Serum proteome of male C57BL/6 mice on a control diet (1 to 177 of 1065)

Blood serum was collected by cardiac puncture from male C57BL/6J mice fed a standard diet and injected weekly with vehicle (PBS) for six weeks. These mice were the healthy, untreated reference group in a study of kidney disease, bone loss and a bispecific antibody against the Wnt inhibitors sclerostin and DKK1.

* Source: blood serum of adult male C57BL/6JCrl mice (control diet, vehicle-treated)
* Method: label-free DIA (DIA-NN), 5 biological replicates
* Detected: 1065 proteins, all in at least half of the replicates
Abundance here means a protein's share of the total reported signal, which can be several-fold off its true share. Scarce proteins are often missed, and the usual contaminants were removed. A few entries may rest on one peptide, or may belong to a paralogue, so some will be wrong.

{"rank": 1, "gene": "Alb", "description": "Albumin", "abundance (%)": 19}
{"rank": 2, "gene": "Apoa1", "description": "Apolipoprotein A-I", "abundance (%)": 10}
{"rank": 3, "gene": "Serpina1d", "description": "Alpha-1-antitrypsin 1-4", "abundance (%)": 7.6}
{"rank": 4, "gene": "Tf", "description": "Serotransferrin", "abundance (%)": 5.5}
{"rank": 5, "gene": "Serpina3k", "description": "Serine (or cysteine) peptidase inhibitor, clade A, member 3K", "abundance (%)": 5.2}
{"rank": 6, "gene": "Pzp", "description": "Pregnancy zone protein", "abundance (%)": 4.3}
{"rank": 7, "gene": "Serpina1e", "description": "Alpha-1-antitrypsin 1-5", "abundance (%)": 4.2}
{"rank": 8, "gene": "Fga", "description": "Fibrinogen alpha chain", "abundance (%)": 3.1}
{"rank": 9, "gene": "Serpina1a", "description": "Alpha-1-antitrypsin 1-1", "abundance (%)": 2}
{"rank": 10, "gene": "Ttr", "description": "Transthyretin", "abundance (%)": 1.9}
{"rank": 11, "gene": "Fgb", "description": "Fibrinogen beta chain", "abundance (%)": 1.9}
{"rank": 12, "gene": "Ahsg", "description": "Alpha-2-HS-glycoprotein", "abundance (%)": 1.7}
{"rank": 13, "gene": "Ces1c", "description": "Carboxylesterase 1C", "abundance (%)": 1.7}
{"rank": 14, "gene": "Mug1", "description": "Murinoglobulin-1", "abundance (%)": 1.7}
{"rank": 15, "gene": "Fgg", "description": "Fibrinogen gamma chain", "abundance (%)": 1.5}
{"rank": 16, "gene": "Serpina1b", "description": "Alpha-1-antitrypsin 1-2", "abundance (%)": 1.4}
{"rank": 17, "gene": "Hpx", "description": "Hemopexin", "abundance (%)": 1.3}
{"rank": 18, "gene": "Fn1", "description": "Fibronectin", "abundance (%)": 1.2}
{"rank": 19, "gene": "Kng1", "description": "Kininogen 1", "abundance (%)": 1}
{"rank": 20, "gene": "C3", "description": "Complement C3", "abundance (%)": 0.85}
{"rank": 21, "gene": "Apoa4", "description": "Apolipoprotein A-IV", "abundance (%)": 0.84}
{"rank": 22, "gene": "Gc", "description": "Vitamin D-binding protein", "abundance (%)": 0.78}
{"rank": 23, "gene": "Serpinc1", "description": "Antithrombin-III", "abundance (%)": 0.67}
{"rank": 24, "gene": "Ighm", "description": "Immunoglobulin heavy constant mu", "abundance (%)": 0.67}
{"rank": 25, "gene": "Apoe", "description": "Apolipoprotein E", "abundance (%)": 0.49}
{"rank": 26, "gene": "Clu", "description": "Clusterin", "abundance (%)": 0.45}
{"rank": 27, "gene": "Serpinf2", "description": "Alpha-2-antiplasmin", "abundance (%)": 0.45}
{"rank": 28, "gene": "Apoa2", "description": "Apolipoprotein A-II", "abundance (%)": 0.45}
{"rank": 29, "gene": "Plg", "description": "Plasminogen", "abundance (%)": 0.45}
{"rank": 30, "gene": "Gsn", "description": "Gelsolin", "abundance (%)": 0.41}
{"rank": 31, "gene": "Apoh", "description": "Beta-2-glycoprotein 1", "abundance (%)": 0.4}
{"rank": 32, "gene": "Lrg1", "description": "Leucine-rich HEV glycoprotein", "abundance (%)": 0.39}
{"rank": 33, "gene": "Cp", "description": "ferroxidase", "abundance (%)": 0.39}
{"rank": 34, "gene": "Apoc3", "description": "Apolipoprotein C-III", "abundance (%)": 0.37}
{"rank": 35, "gene": "Vtn", "description": "Vitronectin", "abundance (%)": 0.36}
{"rank": 36, "gene": "B2m", "description": "Beta-2-microglobulin", "abundance (%)": 0.32}
{"rank": 37, "gene": "Ighg1", "description": "Immunoglobulin heavy constant gamma 1 (G1m marker)", "abundance (%)": 0.32}
{"rank": 38, "gene": "F2", "description": "Prothrombin", "abundance (%)": 0.31}
{"rank": 39, "gene": "Inhca", "description": "Inhibitor of carbonic anhydrase", "abundance (%)": 0.3}
{"rank": 40, "gene": "Ighg2b", "description": "Immunoglobulin heavy constant gamma 2B", "abundance (%)": 0.3}
{"rank": 41, "gene": "Hrg", "description": "Histidine-rich glycoprotein", "abundance (%)": 0.3}
{"rank": 42, "gene": "Cfh", "description": "Complement factor H", "abundance (%)": 0.25}
{"rank": 43, "gene": "Orm1", "description": "Alpha-1-acid glycoprotein 1", "abundance (%)": 0.24}
{"rank": 44, "gene": "Ighg3", "description": "Immunoglobulin heavy constant gamma 3", "abundance (%)": 0.23}
{"rank": 45, "gene": "Apoc1", "description": "Apolipoprotein C-I", "abundance (%)": 0.23}
{"rank": 46, "gene": "Itih4", "description": "Inter alpha-trypsin inhibitor, heavy chain 4", "abundance (%)": 0.22}
{"rank": 47, "gene": "Mup13", "description": "Major urinary protein 11", "abundance (%)": 0.22}
{"rank": 48, "gene": "Itih2", "description": "Inter-alpha-trypsin inhibitor heavy chain H2", "abundance (%)": 0.2}
{"rank": 49, "gene": "Pon1", "description": "Serum paraoxonase/arylesterase 1", "abundance (%)": 0.2}
{"rank": 50, "gene": "Cpn2", "description": "Carboxypeptidase N subunit 2", "abundance (%)": 0.18}
{"rank": 51, "gene": "Fetub", "description": "Fetuin-B", "abundance (%)": 0.18}
{"rank": 52, "gene": "Gpx3", "description": "Glutathione peroxidase 3", "abundance (%)": 0.18}
{"rank": 53, "gene": "Afm", "description": "Afamin", "abundance (%)": 0.17}
{"rank": 54, "gene": "Gpld1", "description": "Phosphatidylinositol-glycan-specific phospholipase D", "abundance (%)": 0.17}
{"rank": 55, "gene": "C8b", "description": "Complement component C8 beta chain", "abundance (%)": 0.17}
{"rank": 56, "gene": "Apom", "description": "Apolipoprotein M", "abundance (%)": 0.16}
{"rank": 57, "gene": "C9", "description": "Complement component C9", "abundance (%)": 0.16}
{"rank": 58, "gene": "H2-Q10", "description": "H-2 class I histocompatibility antigen, Q10 alpha chain", "abundance (%)": 0.16}
{"rank": 59, "gene": "Ambp", "description": "Protein AMBP", "abundance (%)": 0.16}
{"rank": 60, "gene": "Cfd", "description": "Complement factor D", "abundance (%)": 0.14}
{"rank": 61, "gene": "Cfb", "description": "Complement factor B", "abundance (%)": 0.14}
{"rank": 62, "gene": "Serping1", "description": "Plasma protease C1 inhibitor", "abundance (%)": 0.14}
{"rank": 63, "gene": "Egfr", "description": "Epidermal growth factor receptor", "abundance (%)": 0.14}
{"rank": 64, "gene": "C4b", "description": "Complement C4-B", "abundance (%)": 0.13}
{"rank": 65, "gene": "Rbp4", "description": "Retinol-binding protein 4", "abundance (%)": 0.13}
{"rank": 66, "gene": "Mgam", "description": "Maltase-glucoamylase", "abundance (%)": 0.13}
{"rank": 67, "gene": "Gm20547", "description": "Complement factor B", "abundance (%)": 0.12}
{"rank": 68, "gene": "Klkb1", "description": "Plasma kallikrein", "abundance (%)": 0.12}
{"rank": 69, "gene": "Cfi", "description": "Complement factor I", "abundance (%)": 0.11}
{"rank": 70, "gene": "C8g", "description": "Complement component C8 gamma chain", "abundance (%)": 0.11}
{"rank": 71, "gene": "Itih1", "description": "Inter-alpha-trypsin inhibitor heavy chain H1", "abundance (%)": 0.11}
{"rank": 72, "gene": "C7", "description": "Complement component C7", "abundance (%)": 0.11}
{"rank": 73, "gene": "Igkc", "description": "Immunoglobulin kappa constant", "abundance (%)": 0.11}
{"rank": 74, "gene": "C6", "description": "Complement component C6", "abundance (%)": 0.11}
{"rank": 75, "gene": "Igha", "description": "Immunoglobulin heavy constant alpha", "abundance (%)": 0.1}
{"rank": 76, "gene": "Cpb2", "description": "Carboxypeptidase B2", "abundance (%)": 0.1}
{"rank": 77, "gene": "Igkv4-55", "description": "Immunoglobulin kappa variable 4-55", "abundance (%)": 0.1}
{"rank": 78, "gene": "F13b", "description": "Coagulation factor XIII B chain", "abundance (%)": 0.1}
{"rank": 79, "gene": "Actb/Actg1", "description": "Actin, cytoplasmic 1", "abundance (%)": 0.092}
{"rank": 80, "gene": "Serpind1", "description": "Heparin cofactor 2", "abundance (%)": 0.09}
{"rank": 81, "gene": "Apoc4", "description": "Apolipoprotein C-IV", "abundance (%)": 0.089}
{"rank": 82, "gene": "Agt", "description": "Angiotensinogen", "abundance (%)": 0.087}
{"rank": 83, "gene": "Pglyrp2", "description": "N-acetylmuramoyl-L-alanine amidase", "abundance (%)": 0.086}
{"rank": 84, "gene": "Mup14", "description": "Major urinary protein 14", "abundance (%)": 0.085}
{"rank": 85, "gene": "F12", "description": "Coagulation factor XII", "abundance (%)": 0.083}
{"rank": 86, "gene": "Itih3", "description": "Inter-alpha-trypsin inhibitor heavy chain H3", "abundance (%)": 0.081}
{"rank": 87, "gene": "C5", "description": "Complement C5", "abundance (%)": 0.081}
{"rank": 88, "gene": "Lum", "description": "Lumican", "abundance (%)": 0.08}
{"rank": 89, "gene": "C8a", "description": "Complement component C8 alpha chain", "abundance (%)": 0.078}
{"rank": 90, "gene": "Serpina6", "description": "Corticosteroid-binding globulin", "abundance (%)": 0.077}
{"rank": 91, "gene": "P01655", "description": "Ig kappa chain V-III region PC 7132", "abundance (%)": 0.075}
{"rank": 92, "gene": "Cpn1", "description": "Carboxypeptidase N catalytic chain", "abundance (%)": 0.073}
{"rank": 93, "gene": "F10", "description": "Coagulation factor X", "abundance (%)": 0.073}
{"rank": 94, "gene": "Igkv1-117", "description": "Immunoglobulin kappa variable 1-117", "abundance (%)": 0.07}
{"rank": 95, "gene": "Ighg2c", "description": "Immunoglobulin heavy constant gamma 2C", "abundance (%)": 0.07}
{"rank": 96, "gene": "Lcat", "description": "Phosphatidylcholine-sterol acyltransferase", "abundance (%)": 0.068}
{"rank": 97, "gene": "Pltp", "description": "Phospholipid transfer protein", "abundance (%)": 0.068}
{"rank": 98, "gene": "Saa4", "description": "Serum amyloid A-4 protein", "abundance (%)": 0.068}
{"rank": 99, "gene": "Mbl2", "description": "Mannose-binding protein C", "abundance (%)": 0.063}
{"rank": 100, "gene": "Serpina1c", "description": "Serine (or cysteine) peptidase inhibitor, clade A, member 1C", "abundance (%)": 0.059}
{"rank": 101, "gene": "Qsox1", "description": "Sulfhydryl oxidase 1", "abundance (%)": 0.057}
{"rank": 102, "gene": "Serpina3n", "description": "Serine (or cysteine) peptidase inhibitor, clade A, member 3N", "abundance (%)": 0.056}
{"rank": 103, "gene": "Crp", "description": "C-reactive protein", "abundance (%)": 0.056}
{"rank": 104, "gene": "Hgfac", "description": "Hepatocyte growth factor activator serine protease", "abundance (%)": 0.055}
{"rank": 105, "gene": "Ighv1-42", "description": "Immunoglobulin heavy variable V1-42", "abundance (%)": 0.051}
{"rank": 106, "gene": "Serpina3m", "description": "Serine protease inhibitor A3M", "abundance (%)": 0.051}
{"rank": 107, "gene": "Ighv4-1", "description": "Immunoglobulin heavy variable 4-1", "abundance (%)": 0.05}
{"rank": 108, "gene": "Iglc2", "description": "Ig lambda-2 chain C region", "abundance (%)": 0.049}
{"rank": 109, "gene": "Hp", "description": "Haptoglobin", "abundance (%)": 0.049}
{"rank": 110, "gene": "Apob", "description": "Apolipoprotein B-100", "abundance (%)": 0.048}
{"rank": 111, "gene": "Serpina10", "description": "Protein Z-dependent protease inhibitor", "abundance (%)": 0.048}
{"rank": 112, "gene": "Ecm1", "description": "Extracellular matrix protein 1", "abundance (%)": 0.047}
{"rank": 113, "gene": "Proc", "description": "Vitamin K-dependent protein C", "abundance (%)": 0.045}
{"rank": 114, "gene": "Jchain", "description": "Immunoglobulin J chain", "abundance (%)": 0.044}
{"rank": 115, "gene": "Il1rap", "description": "Interleukin-1 receptor accessory protein", "abundance (%)": 0.044}
{"rank": 116, "gene": "C1s1", "description": "Complement component 1, s subcomponent 1", "abundance (%)": 0.041}
{"rank": 117, "gene": "F13a1", "description": "Coagulation factor XIII A chain", "abundance (%)": 0.041}
{"rank": 118, "gene": "Adipoq", "description": "Adiponectin", "abundance (%)": 0.041}
{"rank": 119, "gene": "Mbl1", "description": "Mannose-binding protein A", "abundance (%)": 0.04}
{"rank": 120, "gene": "Azgp1", "description": "Zinc-alpha-2-glycoprotein", "abundance (%)": 0.04}
{"rank": 121, "gene": "Proz", "description": "Vitamin K-dependent protein Z", "abundance (%)": 0.04}
{"rank": 122, "gene": "P06330", "description": "Ig heavy chain V region AC38 205.12", "abundance (%)": 0.039}
{"rank": 123, "gene": "Spp2", "description": "Secreted phosphoprotein 24", "abundance (%)": 0.039}
{"rank": 124, "gene": "C4bpa", "description": "C4b-binding protein", "abundance (%)": 0.038}
{"rank": 125, "gene": "P01644", "description": "Ig kappa chain V-V region HP R16.7", "abundance (%)": 0.036}
{"rank": 126, "gene": "Ighv7-3", "description": "Immunoglobulin heavy variable 7-3", "abundance (%)": 0.036}
{"rank": 127, "gene": "Igkv5-39", "description": "Immunoglobulin kappa variable 5-39", "abundance (%)": 0.035}
{"rank": 128, "gene": "Iglv1", "description": "Immunoglobulin lambda variable 1", "abundance (%)": 0.035}
{"rank": 129, "gene": "Igkv14-126", "description": "Immunoglobulin kappa variable 14-126", "abundance (%)": 0.035}
{"rank": 130, "gene": "Cfhr4", "description": "Complement factor H-related 4", "abundance (%)": 0.035}
{"rank": 131, "gene": "Mup20", "description": "Major urinary protein 20", "abundance (%)": 0.034}
{"rank": 132, "gene": "P18528", "description": "Ig heavy chain V region 6.96", "abundance (%)": 0.034}
{"rank": 133, "gene": "Blmh", "description": "Bleomycin hydrolase", "abundance (%)": 0.033}
{"rank": 134, "gene": "Apon", "description": "Apolipoprotein N", "abundance (%)": 0.033}
{"rank": 135, "gene": "Apod", "description": "Apolipoprotein D", "abundance (%)": 0.033}
{"rank": 136, "gene": "Cd5l", "description": "CD5 antigen-like", "abundance (%)": 0.032}
{"rank": 137, "gene": "Igkv12-44", "description": "Immunoglobulin kappa variable 12-44", "abundance (%)": 0.031}
{"rank": 138, "gene": "Cfp", "description": "Properdin", "abundance (%)": 0.031}
{"rank": 139, "gene": "Lifr", "description": "Leukemia inhibitory factor receptor", "abundance (%)": 0.029}
{"rank": 140, "gene": "Igkv4-57", "description": "Immunoglobulin kappa variable 4-57", "abundance (%)": 0.028}
{"rank": 141, "gene": "C1qa", "description": "Complement C1q subcomponent subunit A", "abundance (%)": 0.028}
{"rank": 142, "gene": "H2ac4/H2ac6/H2ac7/…", "description": "Histone H2A type 1-B", "abundance (%)": 0.028}
{"rank": 143, "gene": "Ighv1-82", "description": "Immunoglobulin heavy variable 1-82", "abundance (%)": 0.027}
{"rank": 144, "gene": "Igkv9-124", "description": "Immunoglobulin kappa chain variable 9-124", "abundance (%)": 0.026}
{"rank": 145, "gene": "Ces1b", "description": "Carboxylic ester hydrolase", "abundance (%)": 0.026}
{"rank": 146, "gene": "Igfals", "description": "Insulin-like growth factor-binding protein complex acid labile subunit", "abundance (%)": 0.026}
{"rank": 147, "gene": "Pla2g7", "description": "Platelet-activating factor acetylhydrolase", "abundance (%)": 0.025}
{"rank": 148, "gene": "Masp2", "description": "Mannan-binding lectin serine protease 2", "abundance (%)": 0.025}
{"rank": 149, "gene": "C1qb", "description": "Complement C1q subcomponent subunit B", "abundance (%)": 0.025}
{"rank": 150, "gene": "Serpinf1", "description": "Pigment epithelium-derived factor", "abundance (%)": 0.023}
{"rank": 151, "gene": "C1qc", "description": "Complement C1q subcomponent subunit C", "abundance (%)": 0.023}
{"rank": 152, "gene": "Igkv12-41", "description": "Immunoglobulin kappa chain variable 12-41", "abundance (%)": 0.022}
{"rank": 153, "gene": "Ighv5-17", "description": "Immunoglobulin heavy variable 5-17", "abundance (%)": 0.022}
{"rank": 154, "gene": "Selenop", "description": "Selenoprotein P", "abundance (%)": 0.02}
{"rank": 155, "gene": "Igkv6-15", "description": "Immunoglobulin kappa variable 6-15", "abundance (%)": 0.02}
{"rank": 156, "gene": "Vcam1", "description": "Vascular cell adhesion protein 1", "abundance (%)": 0.02}
{"rank": 157, "gene": "Igkv8-19", "description": "Immunoglobulin kappa variable 8-19", "abundance (%)": 0.02}
{"rank": 158, "gene": "Ca2", "description": "Carbonic anhydrase 2", "abundance (%)": 0.02}
{"rank": 159, "gene": "Thbs1", "description": "Thrombospondin 1", "abundance (%)": 0.02}
{"rank": 160, "gene": "Pf4", "description": "Platelet factor 4", "abundance (%)": 0.02}
{"rank": 161, "gene": "Igkv9-120", "description": "Immunoglobulin kappa chain variable 9-120", "abundance (%)": 0.02}
{"rank": 162, "gene": "Btd", "description": "Biotinidase", "abundance (%)": 0.019}
{"rank": 163, "gene": "Ighv6-3", "description": "Immunoglobulin heavy variable 6-3", "abundance (%)": 0.019}
{"rank": 164, "gene": "Ighv1-81", "description": "Immunoglobulin heavy variable 1-81", "abundance (%)": 0.019}
{"rank": 165, "gene": "AI182371", "description": "Expressed sequence AI182371", "abundance (%)": 0.018}
{"rank": 166, "gene": "Fbln1", "description": "Fibulin-1", "abundance (%)": 0.017}
{"rank": 167, "gene": "Igkv14-111", "description": "Immunoglobulin kappa variable 14-111", "abundance (%)": 0.017}
{"rank": 168, "gene": "Apoc2", "description": "Apolipoprotein C-II", "abundance (%)": 0.016}
{"rank": 169, "gene": "Ighv1-18", "description": "Immunoglobulin heavy variable V1-18", "abundance (%)": 0.016}
{"rank": 170, "gene": "Csf1r", "description": "Macrophage colony-stimulating factor 1 receptor", "abundance (%)": 0.016}
{"rank": 171, "gene": "Ighv1-20", "description": "Immunoglobulin heavy variable V1-20", "abundance (%)": 0.016}
{"rank": 172, "gene": "Igkv12-46", "description": "Immunoglobulin kappa variable 12-46", "abundance (%)": 0.016}
{"rank": 173, "gene": "Serpina7", "description": "Thyroxine-binding globulin", "abundance (%)": 0.014}
{"rank": 174, "gene": "Ces2e", "description": "Pyrethroid hydrolase Ces2e", "abundance (%)": 0.014}
{"rank": 175, "gene": "Mup2", "description": "Major urinary protein 2", "abundance (%)": 0.014}
{"rank": 176, "gene": "Ighv1-76", "description": "Immunoglobulin heavy variable 1-76", "abundance (%)": 0.014}
{"rank": 177, "gene": "Igkv4-53", "description": "Immunoglobulin kappa variable 4-53", "abundance (%)": 0.014}

Albumin leads, followed by apolipoprotein A-I, several alpha-1-antitrypsin paralogues, transferrin and other liver-made carrier and protease-inhibitor proteins, as expected for serum. Fibrinogen chains still rank fairly high. Major urinary proteins, which the liver of male mice secretes in large amounts, are also detected.